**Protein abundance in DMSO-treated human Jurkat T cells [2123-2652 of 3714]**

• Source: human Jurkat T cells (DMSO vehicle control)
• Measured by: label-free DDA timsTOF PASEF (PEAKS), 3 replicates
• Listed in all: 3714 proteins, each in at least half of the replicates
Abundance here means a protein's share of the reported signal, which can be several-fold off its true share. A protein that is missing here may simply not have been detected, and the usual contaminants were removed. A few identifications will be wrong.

2123. MMAA [Q8IVH4]  25 ppm
2124. CFAP298 [P57076]  25 ppm
2125. PACSIN2 [Q9UNF0]  25 ppm
2126. TP53BP1 [Q12888]  25 ppm
2127. EXOSC7 [Q15024]  25 ppm
2128. PPIL1 [Q9Y3C6]  25 ppm
2129. LACTB [P83111]  25 ppm
2130. RMND5A [Q9H871]  25 ppm
2131. CD28 [P10747]  25 ppm
2132. RAB3GAP2 [Q9H2M9]  25 ppm
2133. ISOC1 [Q96CN7]  25 ppm
2134. BPTF [Q12830]  25 ppm
2135. KRR1 [Q13601]  25 ppm
2136. ZC3H18 [Q86VM9]  25 ppm
2137. POLR2L [P62875]  25 ppm
2138. MAPKAPK3 [Q16644]  25 ppm
2139. FAR1 [Q8WVX9]  25 ppm
2140. NME7 [Q9Y5B8]  25 ppm
2141. FLYWCH2 [Q96CP2]  25 ppm
2142. USP24 [Q9UPU5]  24 ppm
2143. WDR18 [Q9BV38]  24 ppm
2144. DBT [P11182]  24 ppm
2145. DCAF8 [Q5TAQ9]  24 ppm
2146. CSNK1A1 [P48729]  24 ppm
2147. SCYL2 [Q6P3W7]  24 ppm
2148. SDAD1 [Q9NVU7]  24 ppm
2149. PGP [A6NDG6]  24 ppm
2150. MTOR [P42345]  24 ppm
2151. PAF1 [Q8N7H5]  24 ppm
2152. NDRG3 [Q9UGV2]  24 ppm
2153. SPTLC1 [O15269]  24 ppm
2154. CENPX [A8MT69]  24 ppm
2155. FGFR1OP2 [Q9NVK5]  24 ppm
2156. PI16 [Q6UXB8]  24 ppm
2157. ETNK1 [Q9HBU6]  24 ppm
2158. TAF4 [O00268]  24 ppm
2159. MRPL21 [Q7Z2W9]  24 ppm
2160. ELOA [Q14241]  24 ppm
2161. ATP5F1E [P56381]  24 ppm
2162. MYO1B [O43795]  24 ppm
2163. POLR1C [O15160]  24 ppm
2164. AAK1 [Q2M2I8]  24 ppm
2165. KIFC1 [Q9BW19]  24 ppm
2166. STK3 [Q13188]  23 ppm
2167. PREPL [Q4J6C6]  23 ppm
2168. TRAPPC6B [Q86SZ2]  23 ppm
2169. MAP1S [Q66K74]  23 ppm
2170. RPIA [P49247]  23 ppm
2171. MCRIP1 [C9JLW8]  23 ppm
2172. ASH2L [Q9UBL3]  23 ppm
2173. UBE2M [P61081]  23 ppm
2174. SRPRB [Q9Y5M8]  23 ppm
2175. CCNT1 [O60563]  23 ppm
2176. BYSL [Q13895]  23 ppm
2177. SASH3 [O75995]  23 ppm
2178. PPWD1 [Q96BP3]  23 ppm
2179. DCAF7 [P61962]  23 ppm
2180. VPS28 [Q9UK41]  23 ppm
2181. POLR1A [O95602]  23 ppm
2182. FDXR [P22570]  23 ppm
2183. DNAJC19 [Q96DA6]  23 ppm
2184. RBM19 [Q9Y4C8]  23 ppm
2185. RAB2B [Q8WUD1]  23 ppm
2186. MED4 [Q9NPJ6]  23 ppm
2187. ATE1 [O95260]  23 ppm
2188. BCL11B [Q9C0K0]  23 ppm
2189. THNSL1 [Q8IYQ7]  23 ppm
2190. UROD [P06132]  23 ppm
2191. RNF2 [Q99496]  23 ppm
2192. METAP2 [P50579]  23 ppm
2193. CTDSPL2 [Q05D32]  23 ppm
2194. GPATCH8 [Q9UKJ3]  23 ppm
2195. ORC3 [Q9UBD5]  23 ppm
2196. USP3 [Q9Y6I4]  23 ppm
2197. MARK3 [P27448]  22 ppm
2198. SPAG7 [O75391]  22 ppm
2199. GSTK1 [Q9Y2Q3]  22 ppm
2200. AP2S1 [P53680]  22 ppm
2201. EIF2B3 [Q9NR50]  22 ppm
2202. NFYA [P23511]  22 ppm
2203. LZTFL1 [Q9NQ48]  22 ppm
2204. SBNO1 [A3KN83]  22 ppm
2205. PHF3 [Q92576]  22 ppm
2206. GOLGA4 [Q13439]  22 ppm
2207. RABGAP1 [Q9Y3P9]  22 ppm
2208. HEXA [P06865]  22 ppm
2209. SOAT1 [P35610]  22 ppm
2210. COPS3 [Q9UNS2]  22 ppm
2211. TAB1 [Q15750]  22 ppm
2212. CETN2 [P41208]  22 ppm
2213. ATAD2 [Q6PL18]  22 ppm
2214. SCFD2 [Q8WU76]  22 ppm
2215. DUS2 [Q9NX74]  22 ppm
2216. RSF1 [Q96T23]  22 ppm
2217. PSMD5 [Q16401]  22 ppm
2218. RAB35 [Q15286]  22 ppm
2219. PEPD [P12955]  22 ppm
2220. RPS6KB1 [P23443]  22 ppm
2221. SUZ12 [Q15022]  22 ppm
2222. GSTZ1 [O43708]  22 ppm
2223. FERMT2 [Q96AC1]  22 ppm
2224. RABGGTA [Q92696]  22 ppm
2225. ATP1B3 [P54709]  22 ppm
2226. GIMAP4 [Q9NUV9]  22 ppm
2227. PSMB10 [P40306]  22 ppm
2228. TRRAP [Q9Y4A5]  22 ppm
2229. MRPS23 [Q9Y3D9]  21 ppm
2230. MRPL28 [Q13084]  21 ppm
2231. NELFE [P18615]  21 ppm
2232. SMG7 [Q92540]  21 ppm
2233. SNAP29 [O95721]  21 ppm
2234. PPP1R8 [Q12972]  21 ppm
2235. NSA2 [O95478]  21 ppm
2236. CDC20 [Q12834]  21 ppm
2237. ANLN [Q9NQW6]  21 ppm
2238. SLIRP [Q9GZT3]  21 ppm
2239. SAR1B [Q9Y6B6]  21 ppm
2240. CYFIP2 [Q96F07]  21 ppm
2241. RYBP [Q8N488]  21 ppm
2242. CD81 [P60033]  21 ppm
2243. PPP2R5C [Q13362]  21 ppm
2244. CYB5R3 [P00387]  21 ppm
2245. C15orf40 [Q8WUR7]  21 ppm
2246. TRIP12 [Q14669]  21 ppm
2247. TFCP2 [Q12800]  21 ppm
2248. HECTD3 [Q5T447]  21 ppm
2249. NR2C2AP [Q86WQ0]  21 ppm
2250. ZCRB1 [Q8TBF4]  21 ppm
2251. SNUPN [O95149]  21 ppm
2252. MAP7D1 [Q3KQU3]  21 ppm
2253. CDK5RAP2 [Q96SN8]  21 ppm
2254. LYPLA1 [O75608]  21 ppm
2255. SDF2L1 [Q9HCN8]  21 ppm
2256. NRDC [O43847]  21 ppm
2257. USP48 [Q86UV5]  21 ppm
2258. COMMD1 [Q8N668]  21 ppm
2259. DSN1 [Q9H410]  21 ppm
2260. LRSAM1 [Q6UWE0]  21 ppm
2261. CHMP2B [Q9UQN3]  21 ppm
2262. TTC5 [Q8N0Z6]  21 ppm
2263. DCTD [P32321]  21 ppm
2264. PMPCB [O75439]  21 ppm
2265. MEPCE [Q7L2J0]  21 ppm
2266. VPS45 [Q9NRW7]  21 ppm
2267. ECHDC1 [Q9NTX5]  20 ppm
2268. MTA1 [Q13330]  20 ppm
2269. NUDT2 [P50583]  20 ppm
2270. UIMC1 [Q96RL1]  20 ppm
2271. PTPN1 [P18031]  20 ppm
2272. ABCD3 [P28288]  20 ppm
2273. DNTT [P04053]  20 ppm
2274. SCAMP1 [O15126]  20 ppm
2275. TRIM26 [Q12899]  20 ppm
2276. YKT6 [O15498]  20 ppm
2277. SCPEP1 [Q9HB40]  20 ppm
2278. CRYBG1 [Q9Y4K1]  20 ppm
2279. STK38L [Q9Y2H1]  20 ppm
2280. ATG7 [O95352]  20 ppm
2281. AGK [Q53H12]  20 ppm
2282. STAU1 [O95793]  20 ppm
2283. KNL1 [Q8NG31]  20 ppm
2284. UHRF2 [Q96PU4]  20 ppm
2285. DTX3L [Q8TDB6]  20 ppm
2286. USP8 [P40818]  20 ppm
2287. CDK5RAP3 [Q96JB5]  20 ppm
2288. HAUS1 [Q96CS2]  20 ppm
2289. HDHD5 [Q9BXW7]  20 ppm
2290. PC [P11498]  20 ppm
2291. WBP4 [O75554]  20 ppm
2292. RAB2A [P61019]  20 ppm
2293. ARFGAP3 [Q9NP61]  20 ppm
2294. CUSTOS [Q96C57]  20 ppm
2295. LEO1 [Q8WVC0]  20 ppm
2296. HLA-B [P01889]  20 ppm
2297. MCCC1 [Q96RQ3]  20 ppm
2298. C16orf87 [Q6PH81]  20 ppm
2299. METTL1 [Q9UBP6]  20 ppm
2300. NOP10 [Q9NPE3]  20 ppm
2301. ARID2 [Q68CP9]  20 ppm
2302. POLB [P06746]  20 ppm
2303. PMF1 [Q6P1K2]  20 ppm
2304. RABL2B [Q9UNT1]  20 ppm
2305. KIF3A [Q9Y496]  20 ppm
2306. TMX2 [Q9Y320]  19 ppm
2307. HIBADH [P31937]  19 ppm
2308. VPS33B [Q9H267]  19 ppm
2309. SCAF4 [O95104]  19 ppm
2310. CYB5B [O43169]  19 ppm
2311. SLC25A4 [P12235]  19 ppm
2312. NSMCE1 [Q8WV22]  19 ppm
2313. RHOT2 [Q8IXI1]  19 ppm
2314. UQCC2 [Q9BRT2]  19 ppm
2315. CD99 [P14209]  19 ppm
2316. NDUFS6 [O75380]  19 ppm
2317. PDCD2 [Q16342]  19 ppm
2318. ACADS [P16219]  19 ppm
2319. ZNF598 [Q86UK7]  19 ppm
2320. CUL1 [Q13616]  19 ppm
2321. PCF11 [O94913]  19 ppm
2322. POLD2 [P49005]  19 ppm
2323. TTK [P33981]  19 ppm
2324. PPP2CB [P62714]  19 ppm
2325. RAP1A [P62834]  19 ppm
2326. PML [P29590]  19 ppm
2327. MRPS22 [P82650]  19 ppm
2328. RASA3 [Q14644]  19 ppm
2329. RABIF [P47224]  19 ppm
2330. NELFB [Q8WX92]  19 ppm
2331. SMYD3 [Q9H7B4]  19 ppm
2332. Mgu [P10746]  19 ppm
2333. MRPS18B [Q9Y676]  19 ppm
2334. TTC33 [Q6PID6]  19 ppm
2335. ZC3H4 [Q9UPT8]  19 ppm
2336. RBM10 [P98175]  19 ppm
2337. C2orf49 [Q9BVC5]  19 ppm
2338. ZNG1A [Q9BRT8]  19 ppm
2339. GRWD1 [Q9BQ67]  19 ppm
2340. MRPL3 [P09001]  19 ppm
2341. OSBPL11 [Q9BXB4]  19 ppm
2342. DIS3 [Q9Y2L1]  19 ppm
2343. AAR2 [Q9Y312]  19 ppm
2344. MNAT1 [P51948]  19 ppm
2345. PTPN23 [Q9H3S7]  19 ppm
2346. TAOK3 [Q9H2K8]  19 ppm
2347. GBE1 [Q04446]  19 ppm
2348. WDR70 [Q9NW82]  19 ppm
2349. SRA1 [Q9HD15]  19 ppm
2350. NBN [O60934]  19 ppm
2351. SEC16A [O15027]  18 ppm
2352. AK3 [Q9UIJ7]  18 ppm
2353. ARFRP1 [Q13795]  18 ppm
2354. DPM1 [O60762]  18 ppm
2355. PEX14 [O75381]  18 ppm
2356. ADD1 [P35611]  18 ppm
2357. PTGES2 [Q9H7Z7]  18 ppm
2358. AKT1 [P31749]  18 ppm
2359. PUM1 [Q14671]  18 ppm
2360. MTX2 [O75431]  18 ppm
2361. GCSH [P23434]  18 ppm
2362. ZMYM1 [Q5SVZ6]  18 ppm
2363. SNRPE [P62304]  18 ppm
2364. TBCD [Q9BTW9]  18 ppm
2365. SEC11A [P67812]  18 ppm
2366. MRRF [Q96E11]  18 ppm
2367. NUDT4 [Q9NZJ9]  18 ppm
2368. POR [P16435]  18 ppm
2369. UNG [P13051]  18 ppm
2370. BAG4 [O95429]  18 ppm
2371. GIMAP7 [Q8NHV1]  18 ppm
2372. HEXB [P07686]  18 ppm
2373. NOSIP [Q9Y314]  18 ppm
2374. DHX29 [Q7Z478]  18 ppm
2375. DLGAP5 [Q15398]  18 ppm
2376. ABCF3 [Q9NUQ8]  18 ppm
2377. EIF1B [O60739]  18 ppm
2378. INF2 [Q27J81]  18 ppm
2379. DDX51 [Q8N8A6]  18 ppm
2380. WTAP [Q15007]  18 ppm
2381. RGS14 [O43566]  18 ppm
2382. TMED8 [Q6PL24]  18 ppm
2383. RNF114 [Q9Y508]  18 ppm
2384. ITK [Q08881]  18 ppm
2385. TRIAP1 [O43715]  18 ppm
2386. WDR46 [O15213]  18 ppm
2387. TTF2 [Q9UNY4]  18 ppm
2388. TIMELESS [Q9UNS1]  18 ppm
2389. CD5 [P06127]  18 ppm
2390. TSPYL5 [Q86VY4]  18 ppm
2391. CDK12 [Q9NYV4]  18 ppm
2392. SNX17 [Q15036]  18 ppm
2393. UBA3 [Q8TBC4]  18 ppm
2394. AMPD3 [Q01432]  18 ppm
2395. CRNKL1 [Q9BZJ0]  18 ppm
2396. VEZF1 [Q14119]  18 ppm
2397. ISOC2 [Q96AB3]  18 ppm
2398. DNAJB12 [Q9NXW2]  18 ppm
2399. TNPO2 [O14787]  18 ppm
2400. CHTOP [Q9Y3Y2]  18 ppm
2401. ACSL4 [O60488]  18 ppm
2402. ARL8A [Q96BM9]  18 ppm
2403. HSP90AA4P [Q58FG1]  17 ppm
2404. CAMK2G [Q13555]  17 ppm
2405. CIAO2B [Q9Y3D0]  17 ppm
2406. NCKAP1L [P55160]  17 ppm
2407. PHAX [Q9H814]  17 ppm
2408. CCDC12 [Q8WUD4]  17 ppm
2409. NRBP1 [Q9UHY1]  17 ppm
2410. RHEB [Q15382]  17 ppm
2411. CEP97 [Q8IW35]  17 ppm
2412. MRPL54 [Q6P161]  17 ppm
2413. CDCA8 [Q53HL2]  17 ppm
2414. KATNA1 [O75449]  17 ppm
2415. METTL3 [Q86U44]  17 ppm
2416. PPP4R1 [Q8TF05]  17 ppm
2417. FAM91A1 [Q658Y4]  17 ppm
2418. RTN4 [Q9NQC3]  17 ppm
2419. NSMCE2 [Q96MF7]  17 ppm
2420. SLC1A5 [Q15758]  17 ppm
2421. AARSD1 [Q9BTE6]  17 ppm
2422. NIPBL [Q6KC79]  17 ppm
2423. GAMT [Q14353]  17 ppm
2424. KCTD9 [Q7L273]  17 ppm
2425. TENT4B [Q8NDF8]  17 ppm
2426. FCHO1 [O14526]  17 ppm
2427. BRAP [Q7Z569]  17 ppm
2428. OS9 [Q13438]  17 ppm
2429. BMI1 [P35226]  17 ppm
2430. NQO2 [P16083]  17 ppm
2431. ISCU [Q9H1K1]  17 ppm
2432. TIMM50 [Q3ZCQ8]  17 ppm
2433. MT2A [P02795]  17 ppm
2434. RBM33 [Q96EV2]  17 ppm
2435. ARHGAP25 [P42331]  17 ppm
2436. NFATC2IP [Q8NCF5]  17 ppm
2437. MICOS13 [Q5XKP0]  17 ppm
2438. HAUS3 [Q68CZ6]  17 ppm
2439. SORT1 [Q99523]  17 ppm
2440. GCLC [P48506]  17 ppm
2441. URI1 [O94763]  17 ppm
2442. NUDCD1 [Q96RS6]  17 ppm
2443. CXCR4 [P61073]  17 ppm
2444. PTER [Q96BW5]  17 ppm
2445. COX6C [P09669]  17 ppm
2446. SS18 [Q15532]  17 ppm
2447. MYB [P10242]  17 ppm
2448. TRUB1 [Q8WWH5]  17 ppm
2449. CPOX [P36551]  17 ppm
2450. IMPDH1 [P20839]  17 ppm
2451. ERI3 [O43414]  17 ppm
2452. MVD [P53602]  17 ppm
2453. WNK1 [Q9H4A3]  17 ppm
2454. ATXN2 [Q99700]  17 ppm
2455. CIP2A [Q8TCG1]  16 ppm
2456. NCAPH2 [Q6IBW4]  16 ppm
2457. GMNN [O75496]  16 ppm
2458. TRIM21 [P19474]  16 ppm
2459. CUEDC2 [Q9H467]  16 ppm
2460. ECI2 [O75521]  16 ppm
2461. SLC25A24 [Q6NUK1]  16 ppm
2462. UBL4A [P11441]  16 ppm
2463. MRPS30 [Q9NP92]  16 ppm
2464. DHX8 [Q14562]  16 ppm
2465. BOD1L1 [Q8NFC6]  16 ppm
2466. SPC24 [Q8NBT2]  16 ppm
2467. IFIT5 [Q13325]  16 ppm
2468. PDE6D [O43924]  16 ppm
2469. EIF1AD [Q8N9N8]  16 ppm
2470. CRYZL1 [O95825]  16 ppm
2471. LARS2 [Q15031]  16 ppm
2472. ALDH1A2 [O94788]  16 ppm
2473. MYD88 [Q99836]  16 ppm
2474. TRIP13 [Q15645]  16 ppm
2475. PBRM1 [Q86U86]  16 ppm
2476. GIMAP5 [Q96F15]  16 ppm
2477. ATPAF1 [Q5TC12]  16 ppm
2478. RNF214 [Q8ND24]  16 ppm
2479. TOE1 [Q96GM8]  16 ppm
2480. STAT6 [P42226]  16 ppm
2481. PPP1R2 [P41236]  16 ppm
2482. PPP4R3A [Q6IN85]  16 ppm
2483. NCOA5 [Q9HCD5]  16 ppm
2484. LIMA1 [Q9UHB6]  16 ppm
2485. STXBP3 [O00186]  16 ppm
2486. CALCOCO2 [Q13137]  16 ppm
2487. NSRP1 [Q9H0G5]  16 ppm
2488. DYNC1LI2 [O43237]  16 ppm
2489. RRP8 [O43159]  16 ppm
2490. SNX27 [Q96L92]  16 ppm
2491. ADD3 [Q9UEY8]  16 ppm
2492. COA4 [Q9NYJ1]  16 ppm
2493. SASS6 [Q6UVJ0]  16 ppm
2494. CTSA [P10619]  16 ppm
2495. SHMT1 [P34896]  16 ppm
2496. ZFAND1 [Q8TCF1]  16 ppm
2497. SAFB2 [Q14151]  16 ppm
2498. MAP2K3 [P46734]  16 ppm
2499. POLE4 [Q9NR33]  16 ppm
2500. SUGP1 [Q8IWZ8]  16 ppm
2501. CNOT2 [Q9NZN8]  16 ppm
2502. YARS2 [Q9Y2Z4]  15 ppm
2503. TMEM30A [Q9NV96]  15 ppm
2504. NRF1 [Q16656]  15 ppm
2505. HAUS4 [Q9H6D7]  15 ppm
2506. DNAJC13 [O75165]  15 ppm
2507. TOR1AIP1 [Q5JTV8]  15 ppm
2508. LUZP1 [Q86V48]  15 ppm
2509. MZT2B [Q6NZ67]  15 ppm
2510. INTS13 [Q9NVM9]  15 ppm
2511. ANKRD17 [O75179]  15 ppm
2512. PRPS1 [P60891]  15 ppm
2513. MRPS11 [P82912]  15 ppm
2514. NOC2L [Q9Y3T9]  15 ppm
2515. PDHX [O00330]  15 ppm
2516. UBASH3B [Q8TF42]  15 ppm
2517. DNAJB6 [O75190]  15 ppm
2518. DOCK10 [Q96BY6]  15 ppm
2519. NCS1 [P62166]  15 ppm
2520. HSD17B12 [Q53GQ0]  15 ppm
2521. EEF1E1 [O43324]  15 ppm
2522. FLOT2 [Q14254]  15 ppm
2523. NENF [Q9UMX5]  15 ppm
2524. HMGN5 [P82970]  15 ppm
2525. FKBP1B [P68106]  15 ppm
2526. PPP2R2D [Q66LE6]  15 ppm
2527. SNRPF [P62306]  15 ppm
2528. PANX1 [Q96RD7]  15 ppm
2529. RUFY1 [Q96T51]  15 ppm
2530. PDLIM7 [Q9NR12]  15 ppm
2531. TAF1 [P21675]  15 ppm
2532. DCTN5 [Q9BTE1]  15 ppm
2533. CTNNA1 [P35221]  15 ppm
2534. PTBP3 [O95758]  15 ppm
2535. HSF1 [Q00613]  15 ppm
2536. UBE2Q1 [Q7Z7E8]  15 ppm
2537. NOL8 [Q76FK4]  15 ppm
2538. CHMP7 [Q8WUX9]  15 ppm
2539. CKAP2 [Q8WWK9]  15 ppm
2540. MED29 [Q9NX70]  15 ppm
2541. MRPL47 [Q9HD33]  15 ppm
2542. USP4 [Q13107]  15 ppm
2543. SERPINH1 [P50454]  15 ppm
2544. CGN [Q9P2M7]  15 ppm
2545. NSD2 [O96028]  15 ppm
2546. WASHC3 [Q9Y3C0]  15 ppm
2547. DIP2B [Q9P265]  15 ppm
2548. PDPK1 [O15530]  15 ppm
2549. ZWINT [O95229]  15 ppm
2550. UGDH [O60701]  15 ppm
2551. SLAIN2 [Q9P270]  15 ppm
2552. GLTP [Q9NZD2]  15 ppm
2553. INTS10 [Q9NVR2]  15 ppm
2554. EXOC4 [Q96A65]  15 ppm
2555. GLMN [Q92990]  14 ppm
2556. MAP2K6 [P52564]  14 ppm
2557. UBAP2 [Q5T6F2]  14 ppm
2558. SKA2 [Q8WVK7]  14 ppm
2559. FRYL [O94915]  14 ppm
2560. NDUFS2 [O75306]  14 ppm
2561. DNAJC10 [Q8IXB1]  14 ppm
2562. ZC3H7B [Q9UGR2]  14 ppm
2563. SUMF2 [Q8NBJ7]  14 ppm
2564. CDC34 [P49427]  14 ppm
2565. ARRB1 [P49407]  14 ppm
2566. GABPB1 [Q06547]  14 ppm
2567. SCAMP3 [O14828]  14 ppm
2568. RALA [P11233]  14 ppm
2569. DNAJC17 [Q9NVM6]  14 ppm
2570. TTI2 [Q6NXR4]  14 ppm
2571. RACGAP1 [Q9H0H5]  14 ppm
2572. PGAM5 [Q96HS1]  14 ppm
2573. SEC62 [Q99442]  14 ppm
2574. MRPL9 [Q9BYD2]  14 ppm
2575. ARIH1 [Q9Y4X5]  14 ppm
2576. TOX [O94900]  14 ppm
2577. MED17 [Q9NVC6]  14 ppm
2578. RAP1GAP2 [Q684P5]  14 ppm
2579. CIT [O14578]  14 ppm
2580. TRIM56 [Q9BRZ2]  14 ppm
2581. MORF4L2 [Q15014]  14 ppm
2582. DDX55 [Q8NHQ9]  14 ppm
2583. N4BP1 [O75113]  14 ppm
2584. NOL10 [Q9BSC4]  14 ppm
2585. BABAM1 [Q9NWV8]  14 ppm
2586. TRAT1 [Q6PIZ9]  14 ppm
2587. CPT2 [P23786]  14 ppm
2588. SMN1 [Q16637]  14 ppm
2589. ZC3H8 [Q8N5P1]  14 ppm
2590. RSBN1L [Q6PCB5]  14 ppm
2591. INTS12 [Q96CB8]  14 ppm
2592. BIN2 [Q9UBW5]  14 ppm
2593. ISG15 [P05161]  14 ppm
2594. CC2D1A [Q6P1N0]  14 ppm
2595. SCRN3 [Q0VDG4]  14 ppm
2596. ERLIN1 [O75477]  14 ppm
2597. NXF1 [Q9UBU9]  14 ppm
2598. IVNS1ABP [Q9Y6Y0]  14 ppm
2599. GOPC [Q9HD26]  14 ppm
2600. MCAT [Q8IVS2]  14 ppm
2601. ITCH [Q96J02]  14 ppm
2602. ERCC1 [P07992]  14 ppm
2603. BRAF [P15056]  14 ppm
2604. CHD8 [Q9HCK8]  13 ppm
2605. PTK7 [Q13308]  13 ppm
2606. SRPRA [P08240]  13 ppm
2607. C17orf75 [Q9HAS0]  13 ppm
2608. RFXAP [O00287]  13 ppm
2609. OSGEP [Q9NPF4]  13 ppm
2610. ZMPSTE24 [O75844]  13 ppm
2611. NECAP2 [Q9NVZ3]  13 ppm
2612. SPART [Q8N0X7]  13 ppm
2613. LYRM4 [Q9HD34]  13 ppm
2614. DNMT3A [Q9Y6K1]  13 ppm
2615. ZNF330 [Q9Y3S2]  13 ppm
2616. CNOT10 [Q9H9A5]  13 ppm
2617. NUP160 [Q12769]  13 ppm
2618. RIGI [O95786]  13 ppm
2619. FCF1 [Q9Y324]  13 ppm
2620. PLEKHA1 [Q9HB21]  13 ppm
2621. DTL [Q9NZJ0]  13 ppm
2622. SEMA4D [Q92854]  13 ppm
2623. BLM [P54132]  13 ppm
2624. DCUN1D5 [Q9BTE7]  13 ppm
2625. TAMM41 [Q96BW9]  13 ppm
2626. FTH1 [P02794]  13 ppm
2627. TWF1 [Q12792]  13 ppm
2628. RPF1 [Q9H9Y2]  13 ppm
2629. FAM118B [Q9BPY3]  13 ppm
2630. CTDP1 [Q9Y5B0]  13 ppm
2631. ACSS1 [Q9NUB1]  13 ppm
2632. DNAJC3 [Q13217]  13 ppm
2633. VCL [P18206]  13 ppm
2634. POLR3C [Q9BUI4]  13 ppm
2635. ADISSP [Q9GZN8]  13 ppm
2636. INIP [Q9NRY2]  13 ppm
2637. KNOP1 [Q1ED39]  13 ppm
2638. COMMD2 [Q86X83]  13 ppm
2639. PACS1 [Q6VY07]  13 ppm
2640. GET4 [Q7L5D6]  13 ppm
2641. CD2BP2 [O95400]  13 ppm
2642. CRBN [Q96SW2]  13 ppm
2643. SACM1L [Q9NTJ5]  13 ppm
2644. TBK1 [Q9UHD2]  13 ppm
2645. FASTKD2 [Q9NYY8]  13 ppm
2646. SEC24D [O94855]  13 ppm
2647. ITGAL [P20701]  13 ppm
2648. SKIC3 [Q6PGP7]  13 ppm
2649. SMIM24 [O75264]  13 ppm
2650. RPS6KA1 [Q15418]  13 ppm
2651. AGO2 [Q9UKV8]  13 ppm
2652. POLR3D [P05423]  13 ppm